Homo sapiens PPP1R3F, Protein phosphatase 1 regulatory subunit 3F [Q6ZSY5]

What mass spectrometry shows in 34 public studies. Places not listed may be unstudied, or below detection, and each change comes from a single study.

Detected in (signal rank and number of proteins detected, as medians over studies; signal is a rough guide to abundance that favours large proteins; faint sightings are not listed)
  motor cortex [no. 1100 of 3000 (1 study)]
  urine [no. 1300 of 2000 (1 study)]
  medulloblastoma [no. 3300 of 8200 (1 study)]
  medulloblastoma tumor [no. 3300 of 8300 (1 study)]
  substantia nigra [no. 2800 of 5000 (2 studies, 2400 to 3300)]
  hippocampus [no. 2700 of 4200 (1 study)]
  temporal cortex [no. 2900 of 4800 (2 studies, 2900 to 3000)]
  white matter [no. 3700 of 6900 (1 study)]
  prefrontal cortex [no. 4400 of 8500 (1 study)]
  perirhinal cortex [no. 3300 of 4900 (1 study)]
  cerebral cortex [no. 3600 of 5500 (1 study)]
  iPSC-derived neurons [no. 4400 of 8100 (3 studies, 4000 to 4700)]
  cortical organoids [no. 4100 of 6100 (1 study)]
  iPSC-derived dopaminergic neurons [no. 5100 of 8800 (1 study)]
  iPSC-derived neural cells [no. 5600 of 8300 (1 study)]
  MAST109 cells [no. 5800 of 8700 (1 study)]
  iPSC-derived cardiomyocytes [no. 7400 of 11000 (1 study)]

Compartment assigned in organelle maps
  cytosol (UniProt gives membrane) [NCI-H1975 cells]
  endoplasmic reticulum [iNeurons]

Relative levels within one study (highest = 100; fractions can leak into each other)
  TALL-104 cells 100, Jurkat cells 92, NALM-16 cells 80, KARPAS-45 cells 71, down to BE-13 cells 10

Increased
  cortical organoids (IDMA medium) vs undifferentiated iPSCs [10-week cortical organoids differentiated from human induced pluripotent stem cells vs human induced pluripotent stem cells (UCLiOO017-A-1 line)]: quantified only in IDMA organoid (n=3)
  cortical organoids (BrainPhys medium) vs undifferentiated iPSCs [10-week cortical organoids differentiated from human induced pluripotent stem cells vs human induced pluripotent stem cells (UCLiOO017-A-1 line)]: quantified only in BrainPhys organoid (n=3)
  Inflachromene (5 days) vs untreated [proliferative early-passage human IMR90 lung fibroblasts]: quantified only in Inflachromene (n=3)
  Ngn2-induced neurons (18 days) vs hiPSCs [human hiPSC-derived Ngn2-induced neurons vs human hiPSCs]: 4× (n=2)
  day 1 vs day 0 of neuronal differentiation [H9 human embryonic stem cells differentiating into induced neurons by NGN2 induction]: 1.5× (n=2)
  day 2 vs day 0 of neuronal differentiation [H9 human embryonic stem cells differentiating into induced neurons by NGN2 induction]: 2.8× (n=2)
  day 4 vs day 0 of neuronal differentiation [H9 human embryonic stem cells differentiating into induced neurons by NGN2 induction]: 1.7× (n=2)
  day 6 vs day 0 of neuronal differentiation [H9 human embryonic stem cells differentiating into induced neurons by NGN2 induction]: 2.1× (n=2); this study has 3 more such comparisons
  RMC-7977 (168 h) vs DMSO [human PANC-1 pancreatic cancer cells]: 2× (n=3)
  5 uM brequinar (24 h) vs DMSO [human PaTu-8902 pancreatic cancer cells]: 1.8× (n=3)
  500 nM brequinar (7 days) vs DMSO [human PaTu-8902 pancreatic cancer cells]: 2.7× (n=3)
  5 uM brequinar (7 days) vs DMSO [human PaTu-8902 pancreatic cancer cells]: 2.4× (n=3)
  10 µM TCBPA vs DMSO (8 days) [in vitro differentiated human SGBS adipocytes]: 1.9× (n=4)

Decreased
  day 17 of differentiation vs day 0 [human induced pluripotent stem cells differentiated into keratinocytes in culture]: 1.5× (n=5)

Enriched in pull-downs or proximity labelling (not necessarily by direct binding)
  APEX2-ULK1 wild type vs APEX2 alone, both tethered to mitochondria [APEX2 proximity-labelling streptavidin pull-downs from human U2OS Flp-In T-REx cells expressing mitochondria-anchored FRB-FIS1]: quantified only in ULK1 wild-type (n=3)

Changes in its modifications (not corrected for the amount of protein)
  S14 and/or S18 phosphorylation (Q6ZSY5): insulin (10 nM, 15 min) vs unstimulated [human SH-SY5Y neuroblastoma cells, serum-starved for 4 h]: 2.7× lower (n=5)
  S547 phosphorylation (Q6ZSY5): 8 days vs 0 min of differentiation [human pluripotent stem cells differentiating into cerebral organoids]: 1.5× higher (n=4)
  S695 phosphorylation (Q6ZSY5): 10% serum (10 min) vs untreated [human BT-474 cells]: 5.1× higher (n=4)
  S695 phosphorylation (Q6ZSY5): 10% serum (10 min) vs untreated [human ML-1 cells]: 1.8× higher (n=4)